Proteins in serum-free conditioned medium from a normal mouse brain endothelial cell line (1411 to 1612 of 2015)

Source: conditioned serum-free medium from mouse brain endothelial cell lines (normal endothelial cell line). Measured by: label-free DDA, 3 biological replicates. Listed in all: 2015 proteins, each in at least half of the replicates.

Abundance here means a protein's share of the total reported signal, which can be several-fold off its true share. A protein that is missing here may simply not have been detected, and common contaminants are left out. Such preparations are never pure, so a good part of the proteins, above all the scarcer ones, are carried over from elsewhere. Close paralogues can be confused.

• Atxn10 Ataxin-10 [P28658]	19 ppm, annotated in: cytoplasm and perinuclear region
• Map1lc3b Microtubule-associated protein 1 light chain 3 beta [Q9CQV6]	19 ppm, annotated in: cytoplasmic vesicle and autophagosome membrane
• Unc5b Netrin receptor UNC5B [Q8K1S3]	19 ppm, annotated in: cell membrane and membrane raft
• Rap1gds1 Rap1 GTPase-GDP dissociation stimulator 1 [E9Q912]	19 ppm, annotated in: cytoplasm and cytosol
• Rab10 Ras-related protein Rab-10 [P61027]	19 ppm, annotated in: cytoplasmic vesicle membrane and Golgi
• Ptprs Receptor-type tyrosine-protein phosphatase S [B0V2N1]	19 ppm, annotated in: cell membrane and cell projection
• Prmt5 Protein arginine N-methyltransferase 5 [Q8CIG8]	19 ppm, annotated in: cytoplasm and nucleus
• Mcm5 DNA replication licensing factor MCM5 [P49718]	19 ppm, annotated in: nucleus and chromosome
• Sf1 Splicing factor 1 [Q64213]	19 ppm, annotated in: nucleus
• Nploc4 Nuclear protein localization protein 4 homolog [P60670]	19 ppm, annotated in: cytoplasm and cytosol
• Dazap1 DAZ-associated protein 1 [Q9JII5]	19 ppm, annotated in: cytoplasm and nucleus
• Ddx39a ATP-dependent RNA helicase DDX39A [Q8VDW0]	19 ppm, annotated in: nucleus and cytoplasm
• Stx12 Syntaxin-12 [Q9ER00]	19 ppm, annotated in: endosome membrane and Golgi
• Plaur Urokinase plasminogen activator surface receptor [P35456]	19 ppm, annotated in: cell membrane and secreted
• Gng12 Guanine nucleotide-binding protein G(I)/G(S)/G(O) subunit gamma-12 [Q9DAS9]	19 ppm, annotated in: cell membrane
• Anxa6 Annexin A6 [P14824]	19 ppm, annotated in: cytoplasm and melanosome
• Gdf11 Growth/differentiation factor 11 [Q9Z1W4]	19 ppm, annotated in: secreted
• Psmd4 26S proteasome non-ATPase regulatory subunit 4 [O35226]	19 ppm
• Loxl3 Lysyl oxidase homolog 3 [Q9Z175]	18 ppm, annotated in: secreted and extracellular space
• C1s1 Complement C1s-1 subcomponent [Q8CG14]	18 ppm, annotated in: secreted and cell surface
• Gsta4 Glutathione S-transferase A4 [P24472]	18 ppm, annotated in: cytoplasm
• Plrg1 Pleiotropic regulator 1 [Q922V4]	18 ppm, annotated in: nucleus
• Cbx1 Chromobox protein homolog 1 [P83917]	18 ppm, annotated in: nucleus
• Spon2 Spondin-2 [Q8BMS2]	18 ppm, annotated in: secreted and extracellular space
• Cab39l Calcium-binding protein 39-like [Q9DB16]	18 ppm
• Oxct1 Succinyl-CoA:3-ketoacid coenzyme A transferase 1, mitochondrial [Q9D0K2]	18 ppm, annotated in: mitochondrion
• Get3 ATPase GET3 [O54984]	18 ppm, annotated in: cytoplasm and endoplasmic reticulum
• Chmp3 Charged multivesicular body protein 3 [Q9CQ10]	18 ppm, annotated in: cytoplasm and cytosol
• Slc39a10 Zinc transporter ZIP10 [Q6P5F6]	18 ppm, annotated in: cell membrane and apical cell membrane
• Gprc5a Retinoic acid-induced protein 3 [Q8BHL4]	18 ppm, annotated in: cell membrane
• Dnase2 Deoxyribonuclease-2-alpha [P56542]	18 ppm, annotated in: lysosome
• Usp39 Ubiquitin carboxyl-terminal hydrolase 39 [Q3TIX9]	18 ppm, annotated in: nucleus
• Rangap1 Ran GTPase-activating protein 1 [P46061]	18 ppm, annotated in: cytoplasm and nucleus
• Fkbp2 Peptidyl-prolyl cis-trans isomerase FKBP2 [P45878]	18 ppm, annotated in: endoplasmic reticulum
• Ckb Creatine kinase B-type [Q04447]	18 ppm, annotated in: cytoplasm and cytosol
• Nudt21 Cleavage and polyadenylation specificity factor subunit 5 [Q9CQF3]	18 ppm, annotated in: nucleus and cytoplasm
• Phf5a PHD finger-like domain-containing protein 5A [P83870]	17 ppm, annotated in: nucleus
• Fkbp7 Peptidyl-prolyl cis-trans isomerase FKBP7 [O54998]	17 ppm, annotated in: endoplasmic reticulum
• Enah Protein enabled homolog [Q03173]	17 ppm, annotated in: cytoplasm and cytoskeleton
• Ppp1r18 Phostensin [Q8BQ30]	17 ppm, annotated in: cytoplasm and cytoskeleton
• Tollip Toll-interacting protein [Q9QZ06]	17 ppm, annotated in: cytoplasm and endosome
• Mob1b MOB kinase activator 1B [Q8BPB0]	17 ppm, annotated in: cytoplasm and nucleus
• Arrb1 Beta-arrestin-1 [Q8BWG8]	17 ppm, annotated in: cytoplasm and nucleus
• Nop56 Nucleolar protein 56 [Q9D6Z1]	17 ppm, annotated in: nucleus and nucleolus
• Fmr1 Fragile X messenger ribonucleoprotein 1 [P35922]	17 ppm, annotated in: cytoplasm and cytoplasmic ribonucleoprotein granule
• Kirrel1 Kin of IRRE-like protein 1 [Q80W68]	17 ppm, annotated in: cell membrane
• G3bp2 Ras GTPase-activating protein-binding protein 2 [P97379]	17 ppm, annotated in: cytoplasm and stress granule
• Trip10 Cdc42-interacting protein 4 [Q8CJ53]	17 ppm, annotated in: cytoplasm and cytoskeleton
• Itga4 Integrin alpha-4 [Q00651]	17 ppm, annotated in: membrane
• Ublcp1 Ubiquitin-like domain-containing CTD phosphatase 1 [Q8BGR9]	17 ppm, annotated in: nucleus
• Ythdf3 YTH domain-containing family protein 3 [Q8BYK6]	17 ppm, annotated in: cytoplasm and cytosol
• Hs3st1 Heparan sulfate glucosamine 3-O-sulfotransferase 1 [O35310]	17 ppm, annotated in: Golgi
• Bcat1 Branched-chain-amino-acid aminotransferase, cytosolic [P24288]	17 ppm, annotated in: cytoplasm
• Kiaa0319l Dyslexia-associated protein KIAA0319-like protein [Q8K135]	17 ppm, annotated in: cytoplasmic granule membrane and Golgi
• Ptpn23 Tyrosine-protein phosphatase non-receptor type 23 [Q6PB44]	17 ppm, annotated in: nucleus and cytoplasm
• Sqstm1 Sequestosome-1 [Q64337]	17 ppm, annotated in: cytoplasmic vesicle and autophagosome
• Vps4b Vacuolar protein sorting-associated protein 4B [P46467]	16 ppm, annotated in: late endosome membrane
• Nt5c 5'(3')-deoxyribonucleotidase, cytosolic type [Q9JM14]	16 ppm, annotated in: cytoplasm
• Usp15 Ubiquitin carboxyl-terminal hydrolase 15 [Q8R5H1]	16 ppm, annotated in: cytoplasm and nucleus
• Pcolce2 Procollagen C-endopeptidase enhancer 2 [Q8R4W6]	16 ppm, annotated in: secreted
• St3gal2 CMP-N-acetylneuraminate-beta-galactosamide-alpha-2,3-sialyltransferase 2 [Q11204]	16 ppm, annotated in: Golgi and secreted
• Timm13 Mitochondrial import inner membrane translocase subunit Tim13 [P62075]	16 ppm, annotated in: mitochondrion
• Mybbp1a Myb-binding protein 1A [Q7TPV4]	16 ppm, annotated in: nucleus and nucleolus
• Mix23 Protein MIX23 [Q8R3Q6]	16 ppm
• Fah Fumarylacetoacetase [P35505]	16 ppm
• Smc4 Structural maintenance of chromosomes protein 4 [Q8CG47]	16 ppm, annotated in: nucleus and cytoplasm
• Inpp5d Phosphatidylinositol 3,4,5-trisphosphate 5-phosphatase 1 [Q9ES52]	16 ppm, annotated in: cytoplasm and cell membrane
• Otud6b Deubiquitinase OTUD6B [Q8K2H2]	16 ppm
• Thbs3 Thrombospondin-3 [Q05895]	16 ppm
• Snx1 Sorting nexin-1 [Q9WV80]	16 ppm, annotated in: endosome membrane and Golgi
• Fam107b Protein FAM107B [Q3TGF2]	16 ppm
• Cd9 CD9 antigen [P40240]	16 ppm, annotated in: cell membrane and membrane
• Parva Alpha-parvin [Q9EPC1]	16 ppm, annotated in: cell junction and focal adhesion
• Eny2 Transcription and mRNA export factor ENY2 [Q9JIX0]	16 ppm, annotated in: nucleus and nucleoplasm
• Rnase4 Ribonuclease 4 [Q9JJH1]	16 ppm, annotated in: secreted
• Hat1 Histone acetyltransferase type B catalytic subunit [Q8BY71]	15 ppm, annotated in: nucleus and mitochondrion
• Mbnl2 Muscleblind-like protein 2 [Q8C181]	15 ppm, annotated in: nucleus and cytoplasm
• Abcf2 ATP-binding cassette sub-family F member 2 [Q99LE6]	15 ppm
• Dcun1d1 DCN1-like protein 1 [Q9QZ73]	15 ppm, annotated in: nucleus and cytoplasm
• Ulbp1 UL16 binding protein 1 [Q8HWA3]	15 ppm
• Dctn3 Dynactin subunit 3 [Q9Z0Y1]	15 ppm, annotated in: cytoplasm and cytoskeleton
• Oga Protein O-GlcNAcase [Q9EQQ9]	15 ppm, annotated in: cytoplasm and nucleus
• Pwp1 Periodic tryptophan protein 1 homolog [Q99LL5]	15 ppm, annotated in: nucleus and nucleolus
• Eif3d Eukaryotic translation initiation factor 3 subunit D [O70194]	15 ppm, annotated in: cytoplasm
• Cd81 CD81 antigen [P35762]	15 ppm, annotated in: cell membrane and basolateral cell membrane
• Tmem176b Transmembrane protein 176B [Q9R1Q6]	15 ppm, annotated in: nucleus
• Tmed10 Transmembrane emp24 domain-containing protein 10 [Q9D1D4]	14 ppm, annotated in: endoplasmic reticulum and Golgi
• Idh2 Isocitrate dehydrogenase [NADP], mitochondrial [P54071]	14 ppm, annotated in: mitochondrion
• Anp32b Acidic leucine-rich nuclear phosphoprotein 32 family member B [Q9EST5]	14 ppm, annotated in: nucleus
• Serpinb1a Leukocyte elastase inhibitor A [Q9D154]	14 ppm, annotated in: secreted and cytoplasm
• Pgm2l1 Glucose 1,6-bisphosphate synthase [Q8CAA7]	14 ppm, annotated in: cytoplasm and cytosol
• Sned1 Sushi, nidogen and EGF-like domain-containing protein 1 [Q70E20]	14 ppm, annotated in: secreted and extracellular space
• Cd38 ADP-ribosyl cyclase/cyclic ADP-ribose hydrolase 1 [P56528]	14 ppm, annotated in: membrane
• Cdh11 Cadherin-11 [P55288]	14 ppm, annotated in: cell membrane
• Dhfr Dihydrofolate reductase [P00375]	14 ppm, annotated in: mitochondrion and cytoplasm
• Notch1 Neurogenic locus notch homolog protein 1 [Q01705]	14 ppm, annotated in: cell membrane and late endosome membrane
• Dnaja2 DnaJ homolog subfamily A member 2 [Q9QYJ0]	14 ppm, annotated in: membrane
• Pmpcb Mitochondrial-processing peptidase subunit beta [Q9CXT8]	14 ppm, annotated in: mitochondrion
• Upf1 Regulator of nonsense transcripts 1 [Q9EPU0]	14 ppm, annotated in: cytoplasm and p-body
• Acot2 Acyl-coenzyme A thioesterase 2, mitochondrial [Q9QYR9]	14 ppm, annotated in: mitochondrion
• Klk10 Kallikrein j [Q99M20]	14 ppm
• Triobp TRIO and F-actin-binding protein [Q99KW3]	14 ppm, annotated in: nucleus and cytoplasm
• Htra1 Serine protease HTRA1 [Q9R118]	14 ppm, annotated in: cell membrane and secreted
• Rps26 Small ribosomal subunit protein eS26 [P62855]	14 ppm, annotated in: cytoplasm and cytosol
• Usp10 Ubiquitin carboxyl-terminal hydrolase 10 [P52479]	14 ppm, annotated in: cytoplasm and nucleus
• Qars1 Glutamine--tRNA ligase [Q8BML9]	14 ppm, annotated in: cytoplasm and cytosol
• Sgce Epsilon-sarcoglycan [O70258]	14 ppm, annotated in: cell membrane and sarcolemma
• Sdha Succinate dehydrogenase [ubiquinone] flavoprotein subunit, mitochondrial [Q8K2B3]	14 ppm, annotated in: mitochondrion
• Hebp1 Heme-binding protein 1 [Q9R257]	14 ppm, annotated in: cytoplasm
• Safb Scaffold attachment factor B1 [D3YXK2]	14 ppm, annotated in: nucleus
• Cemip2 Cell surface hyaluronidase [Q5FWI3]	13 ppm, annotated in: cell membrane
• Vdac2 Non-selective voltage-gated ion channel VDAC2 [Q60930]	13 ppm, annotated in: mitochondrion and membrane
• Hpcal1 Hippocalcin-like protein 1 [P62748]	13 ppm, annotated in: membrane
• Nherf1 Na(+)/H(+) exchange regulatory cofactor NHE-RF1 [P70441]	13 ppm, annotated in: cytoplasm and apical cell membrane
• Colgalt1 Procollagen galactosyltransferase 1 [Q8K297]	13 ppm, annotated in: endoplasmic reticulum
• Cdk4 Cyclin-dependent kinase 4 [P30285]	13 ppm, annotated in: cytoplasm and nucleus
• Arl3 ADP-ribosylation factor-like protein 3 [Q9WUL7]	13 ppm, annotated in: Golgi and cytoplasm
• Acp1 Low molecular weight phosphotyrosine protein phosphatase [Q9D358]	13 ppm, annotated in: cytoplasm
• Ybx3 Y-box-binding protein 3 [Q9JKB3]	13 ppm, annotated in: cytoplasm and nucleus
• Crkl Crk-like protein [P47941]	13 ppm
• Srpx2 Sushi repeat-containing protein SRPX2 [Q8R054]	13 ppm, annotated in: secreted and cytoplasm
• Col4a6 Collagen, type IV, alpha 6 [B1AVK5]	13 ppm
• Hnrnpul2 Heterogeneous nuclear ribonucleoprotein U-like protein 2 [Q00PI9]	13 ppm, annotated in: nucleus
• Pcdh19 Protocadherin-19 [Q80TF3]	13 ppm, annotated in: cell membrane
• Cd151 CD151 antigen [O35566]	13 ppm, annotated in: cell membrane
• Vps26b Vacuolar protein sorting-associated protein 26B [Q8C0E2]	13 ppm, annotated in: cytoplasm and membrane
• Prrc2c Protein PRRC2C [Q3TLH4]	13 ppm, annotated in: cytoplasm and stress granule
• Aif1l Allograft inflammatory factor 1-like [Q9EQX4]	13 ppm, annotated in: cytoplasm and cytoskeleton
• Dkc1 H/ACA ribonucleoprotein complex subunit DKC1 [Q9ESX5]	13 ppm, annotated in: nucleus and nucleolus
• Gchfr GTP cyclohydrolase 1 feedback regulatory protein [P99025]	13 ppm, annotated in: nucleus and cytoplasm
• Sarnp SAP domain-containing ribonucleoprotein [Q9D1J3]	13 ppm, annotated in: nucleus
• Dynll1 Dynein light chain 1, cytoplasmic [P63168]	13 ppm, annotated in: cytoplasm and cytoskeleton
• Gga1 ADP-ribosylation factor-binding protein GGA1 [Q8R0H9]	13 ppm, annotated in: Golgi and endosome membrane
• Bin1 Myc box-dependent-interacting protein 1 [O08539]	13 ppm, annotated in: nucleus and cytoplasm
• St3gal1 CMP-N-acetylneuraminate-beta-galactosamide-alpha-2,3-sialyltransferase 1 [P54751]	13 ppm, annotated in: Golgi and secreted
• Drg2 Developmentally-regulated GTP-binding protein 2 [Q9QXB9]	13 ppm, annotated in: nucleus and cytoplasm
• Aip AH receptor-interacting protein [O08915]	13 ppm, annotated in: cytoplasm
• Il2rg Cytokine receptor common subunit gamma [P34902]	13 ppm, annotated in: cell membrane and cell surface
• Nae1 NEDD8-activating enzyme E1 regulatory subunit [Q8VBW6]	12 ppm, annotated in: cell membrane
• Smu1 WD40 repeat-containing protein SMU1 [Q3UKJ7]	12 ppm, annotated in: cytoplasm and nucleus
• Tial1 Nucleolysin TIAR [P70318]	12 ppm, annotated in: nucleus and cytoplasm
• Vta1 Vacuolar protein sorting-associated protein VTA1 homolog [Q9CR26]	12 ppm, annotated in: cytoplasm and endosome membrane
• Chst7 Carbohydrate sulfotransferase 7 [Q9EP78]	12 ppm, annotated in: Golgi
• Lin7c Protein lin-7 homolog C [O88952]	12 ppm, annotated in: cell membrane and basolateral cell membrane
• Eif4g2 Eukaryotic translation initiation factor 4 gamma 2 [Q62448]	12 ppm
• Mat2b Methionine adenosyltransferase 2 subunit beta [Q99LB6]	12 ppm
• Nap1l4 Nucleosome assembly protein 1-like 4 [Q78ZA7]	12 ppm, annotated in: nucleus and cytoplasm
• Ykt6 Synaptobrevin homolog YKT6 [Q9CQW1]	12 ppm, annotated in: cytoplasm and cytosol
• Sf3a3 Splicing factor 3A subunit 3 [Q9D554]	12 ppm, annotated in: nucleus
• Loxl4 Lysyl oxidase homolog 4 [Q924C6]	12 ppm, annotated in: secreted and extracellular space
• Fam91a1 Protein FAM91A1 [Q3UVG3]	12 ppm, annotated in: Golgi and cytoplasmic vesicle
• Atp5pd ATP synthase peripheral stalk subunit d, mitochondrial [Q9DCX2]	12 ppm, annotated in: mitochondrion
• Rwdd1 RWD domain-containing protein 1 [Q9CQK7]	12 ppm
• Sub1 Activated RNA polymerase II transcriptional coactivator p15 [P11031]	12 ppm, annotated in: nucleus
• Sf3b6 Splicing factor 3B subunit 6 [P59708]	12 ppm, annotated in: nucleus
• Aldh1a7 Aldehyde dehydrogenase, cytosolic 1 [O35945]	12 ppm, annotated in: cytoplasm
• Ssrp1 FACT complex subunit SSRP1 [Q08943]	12 ppm, annotated in: nucleus and chromosome
• Gna11 Guanine nucleotide-binding protein subunit alpha-11 [P21278]	12 ppm, annotated in: cell membrane and cytoplasm
• Camk2d Calcium/calmodulin-dependent protein kinase type II subunit delta [Q6PHZ2]	12 ppm, annotated in: cell membrane and sarcolemma
• Entpd6 Ectonucleoside triphosphate diphosphohydrolase 6 [Q3U0P5]	11 ppm, annotated in: Golgi and secreted
• Pura Transcriptional activator protein Pur-alpha [P42669]	11 ppm, annotated in: nucleus
• Tspan6 Tetraspanin-6 [O70401]	11 ppm, annotated in: membrane
• Nop2 28S rRNA (cytosine-C(5))-methyltransferase [Q922K7]	11 ppm, annotated in: nucleus and nucleolus
• Dlg1 Disks large homolog 1 [Q811D0]	11 ppm, annotated in: cell membrane and basolateral cell membrane
• Ada Adenosine deaminase [P03958]	11 ppm, annotated in: cell membrane and cell junction
• Hdac2 Histone deacetylase 2 [P70288]	11 ppm, annotated in: nucleus and cytoplasm
• Add3 Gamma-adducin [Q9QYB5]	11 ppm, annotated in: cytoplasm and cytoskeleton
• Ubl4a Ubiquitin-like protein 4A [P21126]	11 ppm, annotated in: cytoplasm and cytosol
• Trmt10a tRNA methyltransferase 10 homolog A [Q8C1Z8]	11 ppm, annotated in: nucleus and nucleolus
• Atrx Transcriptional regulator ATRX [Q61687]	11 ppm, annotated in: nucleus and chromosome
• Fhl3 Four and a half LIM domains protein 3 [Q9R059]	11 ppm, annotated in: nucleus and cytoplasm
• Hnrnpa0 Heterogeneous nuclear ribonucleoprotein A0 [Q9CX86]	11 ppm, annotated in: nucleus
• Hs6st2 Heparan-sulfate 6-O-sulfotransferase 2 [Q80UW0]	11 ppm, annotated in: membrane
• Specc1 Cytospin-B [Q5SXY1]	11 ppm, annotated in: nucleus and membrane
• Sri Sorcin [Q6P069]	11 ppm, annotated in: cytoplasm and sarcoplasmic reticulum membrane
• Ap1m1 AP-1 complex subunit mu-1 [P35585]	11 ppm, annotated in: Golgi and cytoplasmic vesicle
• Baiap2 BAR/IMD domain-containing adapter protein 2 [Q8BKX1]	11 ppm, annotated in: cytoplasm and membrane
• Ctps2 CTP synthase 2 [P70303]	11 ppm
• Arfip1 Arfaptin-1 [G5E8V9]	11 ppm, annotated in: Golgi
• Cyrib CYFIP-related Rac1 interactor B [Q921M7]	11 ppm, annotated in: membrane and mitochondrion
• Prkar2b cAMP-dependent protein kinase type II-beta regulatory subunit [P31324]	11 ppm, annotated in: cytoplasm and cell membrane
• Stub1 E3 ubiquitin-protein ligase CHIP [Q9WUD1]	11 ppm, annotated in: cytoplasm and nucleus
• Sf3a2 Splicing factor 3A subunit 2 [Q62203]	11 ppm, annotated in: nucleus
• Hspa1a Heat shock 70 kDa protein 1A [Q61696]	11 ppm, annotated in: cytoplasm and nucleus
• Ankfy1 Rabankyrin-5 [Q810B6]	11 ppm, annotated in: cytoplasm and endosome membrane
• Bag6 Large proline-rich protein BAG6 [Q9Z1R2]	11 ppm, annotated in: cytoplasm and cytosol
• Itgb4 Integrin beta-4 [A2A863]	11 ppm, annotated in: cell membrane and cell junction
• Wnk1 Serine/threonine-protein kinase WNK1 [P83741]	11 ppm, annotated in: cytoplasm and nucleus
• B4galt3 Beta-1,4-galactosyltransferase 3 [Q91YY2]	10 ppm, annotated in: Golgi
• Apip Methylthioribulose-1-phosphate dehydratase [Q9WVQ5]	10 ppm, annotated in: cytoplasm
• Ptprr Receptor-type tyrosine-protein phosphatase R [Q62132]	10 ppm, annotated in: cell membrane and cytoplasm
• Impdh1 Inosine-5'-monophosphate dehydrogenase 1 [P50096]	10 ppm, annotated in: cytoplasm and nucleus
• Asph Aspartyl/asparaginyl beta-hydroxylase [Q8BSY0]	10 ppm, annotated in: endoplasmic reticulum and sarcoplasmic reticulum membrane
• Inpp1 Inositol polyphosphate 1-phosphatase [P49442]	10 ppm
• Sf3b5 Splicing factor 3B subunit 5 [Q923D4]	10 ppm, annotated in: nucleus
• Prrc1 Protein PRRC1 [Q3UPH1]	10 ppm, annotated in: Golgi and cytoplasm
• Sucla2 Succinate--CoA ligase [ADP-forming] subunit beta, mitochondrial [Q9Z2I9]	10 ppm, annotated in: mitochondrion
• Csnk2a1 Casein kinase II subunit alpha [Q60737]	10 ppm, annotated in: nucleus
• Ctnnbl1 Beta-catenin-like protein 1 [Q9CWL8]	10 ppm, annotated in: nucleus
• Phb2 Prohibitin-2 [O35129]	10 ppm, annotated in: mitochondrion and cytoplasm
• Furin Furin [P23188]	10 ppm, annotated in: Golgi and cell membrane
• Hnrnpll Heterogeneous nuclear ribonucleoprotein L-like [Q921F4]	9.9 ppm